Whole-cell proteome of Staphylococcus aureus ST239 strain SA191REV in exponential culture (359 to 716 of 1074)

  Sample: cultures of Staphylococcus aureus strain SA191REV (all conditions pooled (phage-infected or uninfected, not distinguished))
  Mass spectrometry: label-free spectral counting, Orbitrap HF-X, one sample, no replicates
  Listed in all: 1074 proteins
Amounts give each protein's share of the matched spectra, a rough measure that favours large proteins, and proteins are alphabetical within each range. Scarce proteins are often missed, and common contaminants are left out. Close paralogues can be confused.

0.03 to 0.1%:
gene	accession	name
A0A0D1H2Z4	A0A0D1H2Z4	Uncharacterized protein
A0A0D6HVI7	A0A0D6HVI7	Putative phosphoesterase ACR79_04485
A0A1C9ZYL8	A0A1C9ZYL8	Endoribonuclease MazF
A0A380DWD3	A0A380DWD3	Uncharacterized protein conserved in bacteria (DUF2179)
ACR79_01015	A0A0D1GCF8	Hydroxyacylglutathione hydrolase
ACR79_01085	A0A0D6HKX3	GTP cyclohydrolase 1 type 2 homolog
ACR79_02745	X5E0N6	Uncharacterized protein
ACR79_03070	A0A0E7DX57	Insulinase family protein
ACR79_03385	A0A2C9TUB8	Serine/threonine-protein kinase PrkC
ACR79_03995	A0A0D6GKV9	UPF0637 protein ACR79_03995
ACR79_04065	X5DRS2	Lipoprotein
ACR79_04125	A0A0E8G771	DUF697 domain-containing protein
ACR79_04330	A0A1S6C6R7	isochorismate synthase
ACR79_07955	W8U8L6	Activator of Hsp90 ATPase 1 family protein
ACR79_08095	A0A0D3QA12	HlyD family efflux transporter periplasmic adaptor subunit
ACR79_08195	A0A133Q698	Oxidoreductase
ACR79_08260	W8U8D2	DUF4889 domain-containing protein
adcA	A0ABD6JDK3	Zinc ABC transporter substrate-binding lipoprotein AdcA
ald2_2	X5EHM6	Alanine dehydrogenase
amaP	A0A6A9GS35	Alkaline shock response membrane anchor protein AmaP
apt	P68780	Adenine phosphoribosyltransferase
arcA	A0A641A7G4	Arginine deiminase
arcB	Q7AS71	Ornithine carbamoyltransferase
argF	P0C6P3	Ornithine carbamoyltransferase
aroA_2	A0AAN1ZN08	3-phosphoshikimate 1-carboxyvinyltransferase
aroB	A0AB74Q4G1	3-dehydroquinate synthase
AS572_05115	A0A5S9I3I2	Pyridoxal phosphate homeostasis protein
AS572_09850	A0A4T9WQT6	Staphylococcal protein
AS572_12150	A0AAP8CNK5	Serine/threonine protein kinase
atpC	W8U952	ATP synthase epsilon chain
atpF	A0A167S8Q3	ATP synthase subunit b
atpG	A0AAU9GZD6	ATP synthase gamma chain
atpH	A0A2S6D4J6	ATP synthase subunit delta
azoB	A0AAJ4YVD1	NAD dependent epimerase/dehydratase family protein
azoR	A0A0Z0QAQ2	FMN dependent NADH:quinone oxidoreductase
blaZ	P00807	Beta-lactamase
bmfBB	A0A0D6H284	Dihydrolipoamide acetyltransferase component of pyruvate dehydrogenase complex
BN1321_230042	A0A0U1MI91	Glycerophosphoryl diester phosphodiesterase family protein
BN1321_250035	W8UAZ9	UPF0154 protein BN1321_250035
BN1321_260064	A0A0U1MKW7	DegV family protein
BN1321_390017	A0A0U1MRY5	Alpha/beta hydrolase fold-3 domain-containing protein
bshA	A0A2Y0ZK34	Glycosyl transferase
bshC	A0A7Z1N3T0	Putative cysteine ligase BshC
cdnD	A0A0U1MUE2	Cyclic-di-AMP phosphodiesterase
CNH36_00115	A0AAU8WLW7	Sensor protein kinase WalK
CNH36_03385	A0A133Q5C7	YwhD family protein
CNH36_03905	A0AAU8WZH3	Histidine protein kinase SaeS
CNH36_04850	A0AAU8WNA1	Phosphatase
CNH36_09845	A0AAU8WSF9	Coproporphyrinogen III oxidase
coaBC	A0A5S9ETS3	Coenzyme A biosynthesis bifunctional protein CoaBC
coaE	A0A0U1MMV9	Dephospho-CoA kinase
cpfC	A0AAP7YS17	Coproporphyrin III ferrochelatase
curA_1	Q7BJZ7	Alcohol dehydrogenase
CV021_02155	A0A6A9GRW1	3-hydroxy-3-methylglutaryl coenzyme A reductase
CV021_04990	A0A2S6D6X0	NUDIX domain-containing protein
CV021_07390	A0A0D1I883	NADH-dependent flavin oxidoreductase
CV021_09690	A0A6B5F6P2	Heme transporter IsdA
CV021_10165	A0A7Z1SC66	UDP-N-acetylglucosamine 2-epimerase (non-hydrolyzing)
CV021_11650	A0A7Z1N1S1	Oligoendopeptidase F
CV021_14825	A0A6B1RRP1	YdhG-like domain-containing protein
CV021_16085	A0A7Z1MXG7	Sucrose-6-phosphate hydrolase
CV021_17590	A0A6B5HR80	Alpha/beta hydrolase
cvfB	A9ZN24	Conserved virulence factor B
D7S40_00600	A0A641ABN0	Serine protease HtrA-like
D7S40_03050	A0A641ACN3	Uncharacterized protein
D7S40_04555	A0A641A987	Alpha/beta hydrolase
D7S40_04850	A0A641A7B8	Glyoxalase/bleomycin resistance/extradiol dioxygenase family protein
D7S40_07290	A0A641A8J4	NDxxF motif lipoprotein
D7S40_09430	A0A641A8P5	Staphyloferrin A synthetase SfaB
D7S40_11455	A0A641A4W5	M42 family peptidase
dak	Q0H0H0	AAA family ATPase
def	P68826	Peptide deformylase
dehH1	A0A0Y9U704	3-oxoadipate enol-lactonase
divIVA	W8TU72	Cell division protein DivIVA
dnaI	A0A0U1MMS5	Helicase loader
dnaX	A0A641AAS7	DNA-directed DNA polymerase
dps	A0A2Y1TV13	DNA starvation/stationary phase protection protein
DQU50_07315	A0A2U0INV6	ABC transporter ATP-binding protein
DQU50_10775	Q9KX84	ORF N029
drp35	Q9S0S3	Lactonase drp35
E1948_00945	A0AAE8P9N2	Aldo/keto reductase
E1948_04220	A0AAE2ZVD2	UPF0354 protein E1948_04220
E1948_04840	A0AAE2ZWL0	CDP-glycerol glycerophosphotransferase family protein
E1948_07255	A0AAE2ZXH5	Phosphoglucomutase
E1948_07855	A0AAE3D608	Rhodanese-like domain-containing protein
ebpS_v	A0A5P8D2I0	Cell surface elastin-binding protein
EIG94_05400	A0A2I7YAH3	NAD(P)-dependent oxidoreductase
EIH03_06995	A0AB37XW61	ABC transporter ATP-binding protein
EIH03_14370	A0AB37XNM0	Insulinase family protein
EP54_04930	A0A2C9TWJ8	Cell envelope-related transcriptional attenuator domain-containing protein
EP54_14765	A0A2C9TR65	Fibronectin-binding protein
EQ90_13070	A0A2C9TJ25	Oxidoreductase
era	A0AAW4Y4S6	GTPase Era
ERS391062_01113	A0AB72YTN3	Acyl-CoA dehydrogenase
fabD	Q93QD4	Malonyl CoA-acyl carrier protein transacylase
fbp	A0A0D3QB94	Fructose-1,6-bisphosphatase class 3
fni	P58052	Isopentenyl-diphosphate delta-isomerase
folA	P0A017	Dihydrofolate reductase
folC	A0AB72YSC1	Dihydrofolate synthase/folylpolyglutamate synthase
folP	O05701	Dihydropteroate synthase
ftnA	A0AAJ4YY20	Ferritin
ftsY	A0A641A9S5	Signal recognition particle receptor FtsY
fur_2	A0A380EJ69	FUR family transcriptional regulator
G0X02_09340	A0A6G4IW88	U32 family peptidase
G0X15_00180	A0A6G4J5E1	Alpha-amylase
G0Y27_07475	A0A6G4Q2X2	Allophanate hydrolase subunit 1
G6Y24_09615	A0A0C6E488	HIRAN domain-containing protein
G6Y24_12300	A0A6M1XUG3	Universal stress protein
G6Y33_11525	A0A6G4Z8T6	TelA-like protein
gad	Q8GQH4	Autolysin
galU	A0A0D6GWV0	UTP--glucose-1-phosphate uridylyltransferase
GAY51_01040	A0A6B1RPA1	NAD(P)-binding protein
GAY51_03420	A0A6A9GTG9	DUF86 domain-containing protein
GAY51_03705	A0A6A9GS46	Thiol reductase thioredoxin
GAY51_04280	A0A6B1RN75	PTS fructose transporter subunit IIC
GAY51_04570	A0A6B1RKG5	ABC transporter ATP-binding protein
GAY51_07600	A0A6B5I0I7	Aminotransferase class I/II-fold pyridoxal phosphate-dependent enzyme
GAY51_08615	A0A6A9GWF0	Pseudouridine synthase
GAY51_10015	A0A6A9GWP6	Thioredoxin family protein
GAY51_10340	A0A6B1RTE1	ABC transporter ATP-binding protein
GAY51_10385	A0A6B1RNM4	thioredoxin-dependent peroxiredoxin
GAY51_13475	A0A6A9GZR3	Alpha/beta fold hydrolase
GAY51_13635	A0A6B5TA90	YbbR-like domain-containing protein
gcvT	A0A0Y9T3V9	Aminomethyltransferase
glcB	A0AAJ5CS17	PTS family glucose/glucoside (Glc) porter component IIABC
glcK	H6UH58	Glucokinase
glmU	A0AB74E7P4	Bifunctional protein GlmU
gmk_1	X5E322	Guanylate kinase
GO793_04530	A0A6B0BKL2	SIS domain-containing protein
GO793_07700	A0A6B0BM77	2-oxoacid:acceptor oxidoreductase subunit alpha
GO814_03070	A0A5A8VL07	DUF1963 domain-containing protein
GO942_10170	A0A844RA36	Type I restriction enzyme endonuclease subunit
gpsA_1	A0A0D6GYQ6	Glycerol-3-phosphate dehydrogenase
GQX37_03435	A0A850FWT4	Class I SAM-dependent rRNA methyltransferase
greA	A0AAN2D595	Transcription elongation factor GreA
guaC	A0A6G4IW94	GMP reductase
gutB_5	A0A0D1EYX3	Ribulose-5-phosphate reductase
GZ130_01170	A0ABD6JCX1	Alpha-keto-acid decarboxylase
GZ130_02820	A0ABD6JDA4	DUF3427 domain-containing protein
hemB	P0C1R9	Delta-aminolevulinic acid dehydratase
hemE	A0AAE8TKZ6	Uroporphyrinogen decarboxylase
hpf	D2Z097	Ribosome hibernation promoting factor
hslO	A0A850G082	33 kDa chaperonin
hslU	A0AB74Q0E6	ATP-dependent protease ATPase subunit HslU
ilvA_1	X5DUS6	L-threonine dehydratase catabolic TdcB
infA	A0A0D1H0L7	Translation initiation factor IF-1
infC	A0A0U1MMT1	Translation initiation factor IF-3
isaB	Q9LAB5	Immunodominant staphylococcal antigen B
iscR	A0A2X2K6J6	Iron-sulfur cluster regulator IscR
iscS_2	A0AAX2MGF7	Selenocysteine lyase
ksgA	A0A0U1MEI3	Ribosomal RNA small subunit methyltransferase A
LB359_03510	A0AAW4Y4V8	GTP diphosphokinase
LB359_04325	A0AAN1ZQI3	Phage infection-like protein
lctP_2	A0A390ZEY3	L-lactate permease
ldh2	A0A5S9I544	L-lactate dehydrogenase
lpd3	A0A380EJJ9	Dihydrolipoyl dehydrogenase
ltaS	A0A6G4Q3K2	Lipoteichoic acid synthase
luxS	W8TUL3	S-ribosylhomocysteine lyase
M1K003_0254	A0A9P2YVV7	Glyoxalase/bleomycin resistance protein/dioxygenase
M1K003_1841	A0A9P3DMB6	YtxH domain-containing protein
manP	A0A9N8IHX7	PTS system mannose-specific transporter subunit IIBCA
merA_1	A0A2I7Y7Y9	FAD-containing oxidoreductase
miaB_1	A0A380DYI9	tRNA-2-methylthio-N(6)-dimethylallyladenosine synthase
mnmE	A0AAW4YAP0	tRNA modification GTPase MnmE
mntR	Q99VY1	Manganese transport regulator
modA	A0A380DRT4	Molybdate-binding protein
mqo1	A0A122KMW0	Probable malate:quinone oxidoreductase
msrA_1	A0A0Y9AVQ5	Peptide methionine sulfoxide reductase MsrA
murB	P61431	UDP-N-acetylenolpyruvoylglucosamine reductase
murD	P0A091	UDP-N-acetylmuramoylalanine--D-glutamate ligase
murE	A0A2Y1SX98	UDP-N-acetylmuramoyl-L-alanyl-D-glutamate--L-lysine ligase
murF_2	A0A380DWK3	UDP-N-acetylmuramoyl-tripeptide--D-alanyl-D-alanine ligase
mutT	A0AAU9GXB7	8-oxo-dGTP diphosphatase
mvaK1	Q9FD85	mevalonate kinase
mvaK2	Q9FD83	phosphomevalonate kinase
nagA	A0AAN2D617	N-acetylglucosamine-6-phosphate deacetylase
nagD	A0AAE8TIZ6	Acid sugar phosphatase
narH	A0A229LZK1	Nitrate reductase
NCTC10702_00868	A0A380EDZ7	Nucleoid-associated protein NCTC10702_00868
NCTC10702_01302	A0A133Q6U1	Cell division inhibitor
NCTC7972_00575	A0A8G2HYV4	Na(+)-linked D-alanine glycine permease
ndk	P68870	Nucleoside diphosphate kinase
norQ	W8U606	AAA domain-containing protein
nrnA	A0A224B2Y5	Oligoribonuclease
nusB	A0A1S5ZLG8	Transcription antitermination protein NusB
nusG	A0AAX2JYQ2	Transcription termination/antitermination protein NusG
O05337	O05337	Putative pyruvate, phosphate dikinase regulatory protein
oatA_2	A0AB74Q409	O-acetyltransferase oatA
opp-1A	A0AAJ5CS40	Oligopeptide transporter putative substrate binding domain protein
ORF283	Q9KWZ6	D-alanine aminotransferase
oxaI	A0AAU9GU91	Membrane protein insertase YidC
P0A0N2	P0A0N2	DegV domain-containing protein
panC	A0A0U1MTV1	Pantothenate synthetase
panD	A0A7I0YND0	Aspartate 1-decarboxylase
patA	A0A169XJU0	Aminotransferase
pbp1	A0A1M4Q686	Penicillin binding protein 1
pbp3	A0A389VKU4	Penicillin binding protein PBP3
pbp4	A0A385MK60	Penicillin binding protein PBP4
pckA	P0C1S4	Phosphoenolpyruvate carboxykinase (ATP)
pdeB	W8U6G6	2'3' and 3'5' cyclic nucleotide monophosphates phosphodiesterase involved in biofilm formation
pepT_1	A0A0D6GAD9	Peptidase T
pflA	A0A0D1EST2	Pyruvate formate-lyase-activating enzyme
pheT_3	A0A0Z0XGB4	tRNA-binding domain-containing protein
plsC	A0A0Z4YCD1	1-acyl-sn-glycerol-3-phosphate acyltransferase
plsX	A0A390QIR9	Phosphate acyltransferase
polX	A0AAE2ZWM1	DNA polymerase beta
potA	A0A0D1H1P9	ABC transporter ATP-binding protein
ppi	A0A0D1I472	Peptidyl-prolyl cis-trans isomerase
prmA	P0A0P5	Ribosomal protein L11 methyltransferase
proV	A0A163RF43	Carnitine transport ATP-binding protein OpuCA
prpC	A0A2X2JXA9	protein-serine/threonine phosphatase
prsA	A0A380DWX1	Foldase protein PrsA
pth	Q6YP15	Peptidyl-tRNA hydrolase
purL	A0A8G2HXL3	Phosphoribosylformylglycinamidine synthase subunit PurL
purR_1	A0A380DJ37	PurR: transcription regulator associated with purine metabolism
pyrAA	A0A0U1MJA7	Carbamoyl phosphate synthase small chain
pyrD	A0A0H2A1G1	Dihydroorotate dehydrogenase (quinone)
pyrE	A0AAW4Y3V1	Orotate phosphoribosyltransferase
QU38_03720	A0AA40JP91	Sialic acid synthase
QU38_05810	A0AA40JND5	Uncharacterized protein
QU38_07805	A0AA40JN64	Amino acid ABC transporter permease
QU38_08345	A0AA40JLZ7	Free methionine-(R)-sulfoxide reductase
QU38_09910	A0AA40JLG9	pyridoxal kinase
QU38_11155	A0AA40MIQ1	Lipoprotein
QU38_13205	A0AA40JL26	Aminopeptidase
queA_1	A0A380EKU1	S-adenosylmethionine:tRNA ribosyltransferase-isomerase
queD	A0AAN1ZP95	6-carboxy-5,6,7,8-tetrahydropterin synthase
racE	A0A6B1RJW0	Glutamate racemase
rapZ	A0AAP6TCU6	RNase adapter RapZ
recD_2	A0A3M9F103	ATP-dependent RecD2 DNA helicase
recN	A0AAJ5CRX2	DNA repair protein RecN
rex_2	A0A8G2I1G1	Redox-sensing transcriptional repressor Rex
ribC	A0A2X2LZY4	Riboflavin biosynthesis protein
rlmL	A0AAN2D5G0	N6-adenine-specific DNA methylase
rlmN	A0A6B2IXG0	Probable dual-specificity RNA methyltransferase RlmN
rnpZA	A0A7I0YN47	DNA-directed RNA polymerase subunit epsilon
rnrY	A0A0U1MLZ3	Endoribonuclease YbeY
rocA	A0AAN1ZQQ8	1-pyrroline-5-carboxylate dehydrogenase
rocD	A0A6G4JH44	Ornithine aminotransferase
rplX	A0AB72W8L7	Large ribosomal subunit protein uL24
rpmB	A0A0D1JWV4	Large ribosomal subunit protein bL28
rpmC	A0A0D1IHY2	Large ribosomal subunit protein uL29
rpsJ	A0A811I1J1	Small ribosomal subunit protein uS10
rpsT	A0A8G2HWJ4	Small ribosomal subunit protein bS20
rpsU	A0A0D1HHE8	Small ribosomal subunit protein bS21
rseP	A0A390B5X4	Zinc metalloprotease
rsmB	A0AAX2MKU1	16S rRNA (cytosine(967)-C(5))-methyltransferase
rsmG	A0A0D1JVI9	Ribosomal RNA small subunit methyltransferase G
SA950122_02259	A0ABF7PLP5	Myosin-cross-reactive antigen
SALFYP88_01721	A0A6K5PNC4	Glutathione peroxidase
SAMEA1531725_01790	A0AAJ4YXN7	Probable acetyl-CoA acyltransferase
SAMEA70146418_02106	A0A811I5Y6	RNA methyltransferase, TrmA family
SAMEA70245418_01674	A0A2S6DFE3	Probable transcriptional regulatory protein SAMEA70245418_01674
SAMEA70245418_01722	A0A7I8NM50	Allophanate hydrolase subunit 2 family protein
sarR	A0AAN2D6Z8	HTH-type transcriptional regulator SarR
sdhB_1	A0AAE8PBW8	succinate dehydrogenase
sucB	A0A850G0A4	Dihydrolipoyllysine-residue succinyltransferase component of 2-oxoglutarate dehydrogenase complex
tagF_2	A0A8G2I0V2	CDP-glycerol:poly(Glycerophosphate) glycerophosphotransferase
tagH	Q9LC44	Teichoic acids export ATP-binding protein TagH
tarA	Q9LC45	N-acetylglucosaminyldiphosphoundecaprenol N-acetyl-beta-D-mannosaminyltransferase
tgt	A0A850G3H1	Queuine tRNA-ribosyltransferase
thyA_1	A0A0D1HI40	Thymidylate synthase
TMSFP482_04930	A0A5S9I376	N-acetyl-L,L-diaminopimelate deacetylase
TMSFP482_13940	A0A5S9I3X0	Heptaprenyl diphosphate synthase subunit II
TMSFP482_14040	A0A5S9EUG4	Thioredoxin reductase
TMSFP482_14410	A0A5S9C492	2-oxoisovalerate dehydrogenase subunit alpha
TMSFP482_19490	A0A5S9EUD4	RNA polymerase sigma factor
TMSFP482_23830	A0A5S9I5J6	Putative NAD(P)H nitroreductase
topB	A0A168USR9	DNA topoisomerase 3
trap	D2Y0C0	Signal transduction protein TRAP
treB	A0A380EG64	PTS system trehalose-specific transporter subunit IIBC
trmB	A0A2S6DTK0	tRNA (guanine-N(7)-)-methyltransferase
truB	A0A0U1MJB5	tRNA pseudouridine synthase B
tsaD	A0AAX2YWY9	tRNA N6-adenosine threonylcarbamoyltransferase
udk	W8UX97	Uridine kinase
uvrB_1	A0A8S1I5J7	UvrABC system protein B
vraR	A0A481NSD5	Response regulator protein VraR
xpt	A0A0D1J8C4	Xanthine phosphoribosyltransferase
xseA	A0A380E338	Exodeoxyribonuclease 7 large subunit
yabR	W8TRX1	Polyribonucleotide nucleotidyltransferase
ybcC	A0A0U1ME52	Probable inorganic carbon transporter subunit DabA
ybeB	X5DZ51	Ribosomal silencing factor RsfS
ydaG	X5EGR8	General stress protein
yfiY	A0A068DV34	Putative iron(III) dicitrate transporter binding lipoprotein
yhdN	A0A0D6HM65	Aldo/keto reductase
yhdP	A0A0U1MFN5	DUF21 domain-containing protein
ykhA	W8TV65	Acyl-CoA hydrolase
ykvS	A0A0D1H5K7	DUF2187 domain-containing protein
yloU	W8UYD8	Alkaline shock protein
yoaE	A0A380DN64	Tellurite resistance protein
yqhY	A0A0U1MNF6	Uncharacterized protein
yqjE	A0A0U1MLK2	Putative deacylase
yusI	A0A0U1MI06	Putative oxidoreductase with thioredoxin domain
yutJ	W8TN11	Type II NADH:quinone oxidoreductase
yvdD	A0A8S1I7A5	Cytokinin riboside 5'-monophosphate phosphoribohydrolase

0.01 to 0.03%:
symbol	accession	name
A0A2X2K0G9	A0A2X2K0G9	Mannose-6-phosphate isomerase
A0A2X2K1G7	A0A2X2K1G7	DNA-directed DNA polymerase
Ack	S5UIH8	Acetate kinase
ACR79_08075	X5DSI9	Uncharacterized protein
ACR79_08090	A0A1S6E7Y9	Quinolone resistance protein NorB
ACR79_09095	W8UTF4	Helix-turn-helix domain-containing protein
ACR79_09100	A0A0D6GCD0	Lipoprotein
ACR79_11215	A0A1S5ZS02	Putative glycosyltransferase TagX
adh1	A0AAU9GM36	Alcohol dehydrogenase
arcC1	A0A0D6HRT5	Carbamate kinase
AS572_09890	A0A166QKW2	Fe-S oxidoreductase
blt	A0A0D1HWL9	Acetyltransferase
CNH36_02175	A0AAU8WLX8	DNA-binding protein
cspC	O33592	Cold shock protein CspA
D7S40_03125	A0A641ABJ4	asparaginase
D7S40_13445	A0A641A3A9	Lytic regulatory protein
D7S40_13770	A0A641A439	NupC/NupG family nucleoside CNT transporter
dnaC_1	A0AB74Q1G1	Replicative DNA helicase
DQU50_02745	A0A0D1GC10	NERD domain-containing protein
EIG94_03150	A0A2I7Y7L8	Uncharacterized protein
EIH03_01840	A0AB37XW16	LPXTG cell wall anchor domain-containing protein
engC	A0A380DPK1	Small ribosomal subunit biogenesis GTPase RsgA
EQ90_03590	A0A2C9TNH6	Probable ergothioneine transporter EgtUBC
G0X55_07130	A0A6G4QMS0	Peptidase C39-like domain-containing protein
G0Y31_12615	A0A6G4N825	Competence/damage-inducible protein A
GAY51_05255	A0A6B1RRF2	PTS alpha-glucoside transporter subunit IIBC
GAY51_13665	A0A6B1RNN4	PTS system mannitol-specific EIICB component
glpP	A0A0U1MKM4	Glycerol uptake operon antiterminator regulatory protein
GO814_09160	A0A5A8VPT7	Alpha/beta fold hydrolase
GO942_04715	A0A844R723	Response regulator
GQX37_11575	A0A7U4SWW2	M42 family metallopeptidase
gvpP	W8U9Q7	Exported protein
hutG	A0A2X2JRV3	Formimidoylglutamase
lipM	A0A0U1MLQ0	Octanoyltransferase LipM
lysA_1	A0A8S1I9X2	Diaminopimelate decarboxylase
lytR_2	A0A8G2M9J8	Cell envelope transcriptional attenuator
mshB	A0A0E7R271	Deacetylase
msrB	W8TTH3	Peptide methionine sulfoxide reductase MsrB
nadD	A0A2X2JV03	Probable nicotinate-nucleotide adenylyltransferase
NCTC5664_01810	A0A380DUZ1	Thiol-disulfide oxidoreductase
NCTC7972_00277	A0A8G2HWE8	Cell shape-determining protein MreC
NCTC7972_01721	A0A0D1JMH4	Membrane protein
nrdR	Q3ZUA8	Transcriptional repressor NrdR
oxyR	A0A168GGN2	Hydrogen peroxide-inducible genes activator
ppnK	H6UH60	NAD kinase
pyrB	A0A6G4Z527	Aspartate carbamoyltransferase
pyrR	W8U6N8	Bifunctional protein PyrR
QU38_08820	A0AA40JMI5	cysteine desulfurase
rdgB_1	X5EJQ9	dITP/XTP pyrophosphatase
recJ	A0A0U1MMA4	Single-stranded-DNA-specific exonuclease RecJ
recQ_1	W8U5T5	DNA helicase RecQ
rsbV	Q6XZ86	Anti-sigma factor antagonist
SAMEA1531725_01793	A0AAJ4YXU8	ABC transporter ATP-binding protein
SAMEA4552975_00438	A0AAN2D5F7	Neutral zinc metallopeptidase family
sodM	A0A2X2JYB9	Superoxide dismutase
tmk	A0A0U1MEF2	Thymidylate kinase
TMSFP482_04760	A0A5S9I4A9	Putative TrmH family tRNA/rRNA methyltransferase
TMSFP482_20350	A0A5S9EVK1	Haloacid dehalogenase
ydeN	A0A0D1GYH8	Hydrolase
yflT	A0A390JJT1	Heat induced stress protein
yjbK	A0A2S6D7Y3	Adenylate cyclase
ywpJ_2	A0A2Y1KL46	ABC superfamily ATP binding cassette transporter, ABC protein
yybR	A0A380DUY9	MarR family transcriptional regulator